# Human U2OS cell lipids (positive mode) after 24 hours of synthetic integrated stress response activation versus untreated

U2OS osteosarcoma cells express Dmr-PERK, a PERK kinase domain joined to a domain that dimerizes on binding AP20187. Adding this compound activates PERK, which phosphorylates eIF2α and sets off the integrated stress response without engaging the other ER stress pathways. Here, cells treated with the dimerizer for 24 hours are compared with untreated cells.

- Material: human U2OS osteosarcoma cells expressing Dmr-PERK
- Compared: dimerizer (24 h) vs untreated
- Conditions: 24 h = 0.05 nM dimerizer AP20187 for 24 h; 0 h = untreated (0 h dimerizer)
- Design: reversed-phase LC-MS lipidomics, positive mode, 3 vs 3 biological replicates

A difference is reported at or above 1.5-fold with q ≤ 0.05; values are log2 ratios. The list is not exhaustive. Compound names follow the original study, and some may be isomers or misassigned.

Of 607 compounds compared, 159 were higher and 82 lower in “24 h” than in “0 h”.

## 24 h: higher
- CE 24:4  +3.3, 3/3 agree
- CE 22:4  +3.2, 3/3 agree
- TG 16:0_18:0_22:4  +2.8, 3/3 agree
- TG 16:0_18:0_20:4  +2.8, 3/3 agree
- CE 24:5  +2.8, 3/3 agree
- TG 16:0_22:5_20:0  +2.7, 3/3 agree
- CE 22:5  +2.6, 3/3 agree
- TG 16:0_20:4_18:0  +2.6, 3/3 agree
- TG 16:0_18:1_22:3  +2.6, 3/3 agree
- TG 16:0_22:5_18:0  +2.6, 3/3 agree
- TG 16:0_24:6_20:3  +2.5, 3/3 agree
- TG 18:0_18:1_22:4  +2.4, 3/3 agree
- CE 20:3  +2.4, 3/3 agree
- TG 18:0_20:5_22:4  +2.4, 3/3 agree
- TG 14:0_18:0_20:4  +2.4, 3/3 agree
- TG 18:0_18:0_20:4  +2.3, 3/3 agree
- TG 16:0_18:0_22:5  +2.3, 3/3 agree
- TG 16:0_18:2_24:4  +2.3, 3/3 agree
- TG 16:0_18:2_20:3  +2.3, 3/3 agree
- TG 16:0_20:1_20:4  +2.3, 3/3 agree
- TG 18:0_18:1_20:4  +2.3, 3/3 agree
- TG 18:0_18:2_22:6  +2.3, 3/3 agree
- TG 18:2_20:3_20:4  +2.2, 3/3 agree
- TG 16:0_22:5_20:4  +2.2, 3/3 agree
- TG 18:1_22:4_22:5  +2.2, 3/3 agree
- TG 16:0_20:1_20:3  +2.2, 3/3 agree
- TG 16:0_18:1_22:4  +2.2, 3/3 agree
- TG 18:1_18:1_22:6  +2.2, 3/3 agree
- TG 16:0_18:0_22:6  +2.2, 3/3 agree
- TG 18:0_18:1_18:3  +2.2, 3/3 agree
- TG 18:1_18:2_22:3  +2.1, 3/3 agree
- TG 16:0_18:0_24:5  +2.1, 3/3 agree
- TG 18:1_20:3_22:6  +2.1, 3/3 agree
- TG 18:1_20:4_22:5  +2.1, 3/3 agree
- TG 18:0_18:1_22:5  +2.1, 3/3 agree
- TG 16:0_18:0_22:3  +2.1, 3/3 agree
- TG 16:0_16:0_20:4  +2.1, 3/3 agree
- TG 16:1_20:4_22:5  +2.1, 3/3 agree
- TG 16:0_16:0_22:4  +2.1, 3/3 agree
- TG 16:0_22:4_22:6  +2.1, 3/3 agree
- TG 16:1_18:1_22:3  +2.0, 3/3 agree
- TG 18:2_22:4_22:5  +2.0, 3/3 agree
- TG 18:0_20:4_22:6  +2.0, 3/3 agree
- TG 16:0_18:0_20:5  +2.0, 3/3 agree
- TG 16:0_18:1_20:3  +2.0, 3/3 agree
- TG 16:0_24:4_18:1  +2.0, 3/3 agree
- TG 14:0_16:0_20:4  +1.9, 3/3 agree
- TG 18:1_18:2_22:5  +1.9, 3/3 agree
- TG 18:1_18:1_20:3  +1.9, 3/3 agree
- TG 16:0_20:4_22:6  +1.9, 3/3 agree
- TG 14:0_16:0_24:5  +1.9, 3/3 agree
- TG 14:0_22:6_22:4  +1.9, 3/3 agree
- TG 16:0_16:3_18:1  +1.9, 3/3 agree
- TG 14:0_22:5_18:0  +1.9, 3/3 agree
- TG 18:0_18:1_22:3  +1.9, 3/3 agree
- TG 18:0_18:1_22:6  +1.9, 3/3 agree
- TG 18:1_18:1_22:4  +1.9, 3/3 agree
- TG 18:1_20:4_22:6  +1.8, 3/3 agree
- TG 14:0_22:4_22:6  +1.8, 3/3 agree
- TG 14:0_18:1_22:4  +1.8, 3/3 agree
- TG 18:1_20:1_22:5  +1.8, 3/3 agree
- TG 18:1_22:4_22:6  +1.8, 3/3 agree
- TG 16:0_16:0_20:3  +1.8, 3/3 agree
- TG 16:0_18:1_20:0  +1.8, 3/3 agree
- TG 16:0_18:1_22:5  +1.8, 3/3 agree
- TG 16:0_18:0_20:1  +1.8, 3/3 agree
- TG 16:0_22:4_18:3  +1.7, 3/3 agree
- TG 16:1_18:1_22:5  +1.7, 3/3 agree
- TG 16:0_18:2_22:6  +1.7, 3/3 agree
- TG 18:0_18:2_22:4  +1.7, 3/3 agree
- TG 16:0_22:4_20:3  +1.7, 3/3 agree
- TG 16:0_20:5_20:4  +1.7, 3/3 agree
- TG 18:1_18:2_22:4  +1.7, 3/3 agree
- TG 16:0_22:5_18:1  +1.7, 3/3 agree
- TG 16:0_16:1_20:4  +1.7, 3/3 agree
- TG 14:0_16:0_22:5  +1.7, 3/3 agree
- TG 16:0_22:3_18:0  +1.7, 3/3 agree
- TG 14:0_18:0_20:1  +1.7, 3/3 agree
- TG 18:1_18:1_22:5  +1.6, 3/3 agree
- CE 22:6  +1.6, 3/3 agree
- TG 18:1_20:2_22:4  +1.6, 3/3 agree
- TG 16:0_18:1_20:1  +1.6, 3/3 agree
- TG 16:1_18:1_18:3  +1.6, 3/3 agree
- TG 16:0_18:0_18:2  +1.6, 3/3 agree
- TG 18:1_22:5_22:6  +1.6, 3/3 agree
- TG 16:0_18:0_18:1  +1.5, 3/3 agree
- TG 16:0_20:1_18:1  +1.5, 3/3 agree
- TG 16:0_20:4_22:4  +1.5, 3/3 agree
- TG 18:1_20:3_20:4  +1.5, 3/3 agree
- TG 16:0_18:2_20:4  +1.5, 3/3 agree
- TG 14:0_18:1_20:3  +1.5, 3/3 agree
- TG 14:0_18:0_22:6  +1.5, 3/3 agree
- TG 14:0_18:2_22:5  +1.4, 3/3 agree
- TG 16:1_18:2_20:4  +1.4, 3/3 agree
- TG 14:0_22:4_16:0  +1.4, 3/3 agree
- TG 16:3_18:1_18:2  +1.4, 3/3 agree
- TG 16:0_20:0_20:1  +1.4, 3/3 agree
- TG 16:0_22:6_16:0  +1.4, 3/3 agree
- TG 16:0_16:1_22:5  +1.4, 3/3 agree
- TG 16:0_18:2_18:1  +1.4, 3/3 agree
- TG 16:0_22:4_14:0  +1.4, 3/3 agree
- TG 16:0_16:0_22:6  +1.4, 3/3 agree
- TG 16:0_18:1_18:2  +1.4, 3/3 agree
- TG 16:0_20:5_16:1  +1.3, 3/3 agree
- TG 16:1_18:0_18:2  +1.3, 3/3 agree
- TG 16:0_22:6_18:1  +1.3, 3/3 agree
- TG 16:0_18:1_22:6  +1.3, 3/3 agree
- TG 16:1_18:0_16:0  +1.3, 3/3 agree
- TG 14:0_20:1_22:1  +1.3, 3/3 agree
- TG 14:0_20:4_16:1  +1.3, 3/3 agree
- TG 16:1_18:1_18:2  +1.2, 3/3 agree
- TG 16:1_16:0_24:1  +1.2, 3/3 agree
- TG 18:0_18:1_20:1  +1.2, 3/3 agree
- TG 16:0_16:3_16:1  +1.2, 3/3 agree
- TG 18:1/18:1/18:2  +1.1, 3/3 agree
- TG 16:0_18:2_20:2  +1.1, 3/3 agree
- TG 16:0_16:1_20:1  +1.1, 3/3 agree
- TG 16:1_18:1_22:6  +1.1, 3/3 agree
- TG 16:0_18:2_16:1  +1.1, 3/3 agree
- TG 16:0_16:1_18:0  +1.1, 3/3 agree
- TG 12:1_22:0_22:0  +1.0, 3/3 agree
- TG 16:0_22:6_14:0  +1.0, 3/3 agree
- TG 14:0_16:0_22:6  +1.0, 3/3 agree
- TG 16:0_18:1_24:0  +1.0, 3/3 agree
- TG 16:0_16:2_18:1  +1.0, 3/3 agree
- TG 16:0_18:1_20:4  +1.0, 3/3 agree
- TG 14:0_18:1_22:6  +1.0, 3/3 agree
- TG 16:0_14:0_20:0  +1.0, 3/3 agree
- TG 14:0_16:0_18:1  +1.0, 3/3 agree
- TG 18:1_18:1_24:0  +0.9, 3/3 agree
- TG 16:1_18:0_24:1  +0.9, 3/3 agree
- PC P-16:0_22:4  +0.9, 3/3 agree
- TG 16:0_18:1_18:1  +0.9, 3/3 agree
- PC O-35:4  +0.9, 3/3 agree
- PC O-37:4  +0.9, 3/3 agree
- TG 14:0_18:0_18:2  +0.9, 3/3 agree
- TG 16:1_18:1_18:1  +0.9, 3/3 agree
- TG 14:0_16:0_18:0  +0.9, 3/3 agree
- TG 18:0/16:0/16:0  +0.9, 3/3 agree
- TG 16:0_16:1_18:1  +0.9, 3/3 agree
- TG 16:0_18:1_14:0  +0.9, 3/3 agree
- CE 18:1  +0.8, 3/3 agree
- TG 16:0_18:1_16:2  +0.8, 3/3 agree
- TG 18:0_18:1_18:1  +0.7, 3/3 agree
- TG 16:1_18:1_16:0  +0.7, 3/3 agree
- TG 16:0_18:0_18:0  +0.7, 3/3 agree
- CE 20:4  +0.7, 3/3 agree
- TG 16:1_18:1_14:0  +0.7, 3/3 agree
- TG 14:0_16:1_18:1 or TG 14:1_16:0_18:1  +0.7, 3/3 agree
- PC P-16:0_20:4  +0.7, 3/3 agree
- PC O-16:0_20:4  +0.7, 3/3 agree
- TG 14:0_18:0_20:0  +0.7, 3/3 agree
- PC O-38:4  +0.7, 3/3 agree
- Cer 19:1;O/15:1;O  +0.7, 3/3 agree
- TG 16:1_16:0_14:0  +0.7, 3/3 agree
- PC P-10:0_28:5  +0.6, 3/3 agree
- PC O-18:0_20:4  +0.6, 3/3 agree
- TG 16:0_12:0_18:0  +0.6, 3/3 agree
- TG 16:1_14:0_16:0  +0.6, 3/3 agree

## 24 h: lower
- CAR 3:0  -1.9, 3/3 agree
- PE P-16:0/16:0  -1.7, 3/3 agree
- PS 18:1_20:4  -1.6, 3/3 agree
- PC 42:1  -1.5, 3/3 agree
- PE 16:1_18:1  -1.5, 3/3 agree
- PE P-18:0/16:0  -1.5, 3/3 agree
- PC 44:2  -1.4, 3/3 agree
- PE 14:0_16:0  -1.4, 3/3 agree
- CAR 4:0  -1.3, 3/3 agree
- PG 22:6_22:6  -1.3, 3/3 agree
- PS 22:4_22:6  -1.2, 3/3 agree
- PC 40:1  -1.2, 3/3 agree
- PC 30:2  -1.2, 3/3 agree
- PC 15:1_18:1  -1.1, 3/3 agree
- DG 22:6_18:0  -1.1, 3/3 agree
- DG 16:0_22:5  -1.1, 3/3 agree
- PC 20:5_26:0  -1.1, 3/3 agree
- DG 18:0_20:5  -1.1, 3/3 agree
- DG 18:0_22:6  -1.1, 3/3 agree
- PC 20:1_12:1  -1.1, 3/3 agree
- PE 18:1_19:1  -1.0, 3/3 agree
- PC 18:1_15:2  -1.0, 3/3 agree
- PC 42:6  -1.0, 3/3 agree
- PC 16:0_16:0  -1.0, 3/3 agree
- PC 15:2_18:1  -1.0, 3/3 agree
- DG 20:4_18:1  -1.0, 3/3 agree
- PC 16:0/14:0  -1.0, 3/3 agree
- PC 20:4_15:1  -1.0, 3/3 agree
- PC 37:6  -1.0, 3/3 agree
- PE 16:0_18:1  -1.0, 3/3 agree
- PC 14:0_16:0  -1.0, 3/3 agree
- PC 30:0  -1.0, 3/3 agree
- Cer 20:1;O2/24:1  -0.9, 3/3 agree
- PC 35:2  -0.9, 3/3 agree
- PC 42:2  -0.9, 3/3 agree
- DG 18:1_16:1  -0.9, 3/3 agree
- PC 14:0_14:0  -0.9, 3/3 agree
- PE 16:0/18:2  -0.9, 3/3 agree
- PC 13:0_20:4  -0.9, 3/3 agree
- PC 36:6  -0.9, 3/3 agree
- SM 17:0;O3/14:1;O  -0.8, 3/3 agree
- PI 18:1_20:4  -0.8, 3/3 agree
- PC 18:1_17:2  -0.8, 3/3 agree
- DG 18:1_20:4  -0.8, 3/3 agree
- PC 16:0_21:1  -0.8, 3/3 agree
- DG 16:0_20:4  -0.8, 3/3 agree
- PE 18:1/20:4  -0.8, 3/3 agree
- PC 16:2_16:0  -0.8, 3/3 agree
- PE 16:0_18:2  -0.8, 3/3 agree
- PC 16:1_14:0  -0.7, 3/3 agree
- PE P-16:0/20:5  -0.7, 3/3 agree
- PC 16:1_18:1  -0.7, 3/3 agree
- PC 15:0_14:0  -0.7, 3/3 agree
- DG 18:0_22:5  -0.7, 3/3 agree
- PC 22:5_18:1  -0.7, 3/3 agree
- PC 18:3_18:3  -0.7, 3/3 agree
- PC 38:7  -0.7, 3/3 agree
- DG 18:1_18:1  -0.7, 3/3 agree
- DG 14:0_18:1  -0.7, 3/3 agree
- PC 34:5  -0.7, 3/3 agree
- DG 22:3_18:0  -0.7, 3/3 agree
- PC 20:5_18:1  -0.7, 3/3 agree
- PC 16:0_16:2  -0.7, 3/3 agree
- PC 20:5_16:0  -0.6, 3/3 agree
- PE 18:1/18:1  -0.6, 3/3 agree
- DG 20:1_16:1  -0.6, 3/3 agree
- SM 16:1;O3/20:1;O  -0.6, 3/3 agree
- PC 15:0_16:0  -0.6, 3/3 agree
- PC 16:0/20:5  -0.6, 3/3 agree
- PC 15:0_20:2  -0.6, 3/3 agree
- SM 18:0;O2/24:3  -0.6, 3/3 agree
- SM 18:1;O2/18:0  -0.6, 3/3 agree
- DG 22:5_18:0  -0.6, 3/3 agree
- PC 22:4_15:1  -0.6, 3/3 agree
- PC 16:0/22:6  -0.6, 3/3 agree
- PC 24:6_16:0  -0.6, 3/3 agree
- SM 18:0;O2/16:0  -0.6, 3/3 agree
- PC 18:1/22:5  -0.6, 3/3 agree
- PC 40:6  -0.6, 3/3 agree
- SM 17:0;O3/22:6;O  -0.6, 3/3 agree
- PC 18:1_16:1  -0.6, 3/3 agree
- Cer 20:1;O2/24:0  -0.6, 3/3 agree

Polyunsaturated cholesteryl esters and triacylglycerols rise as much as about tenfold, pointing to neutral lipid storage such as lipid droplets. On the other side, many PE and PC species, mostly with saturated or monounsaturated chains, polyunsaturated diacylglycerols and the short-chain acylcarnitines CAR 3:0 and CAR 4:0 decrease.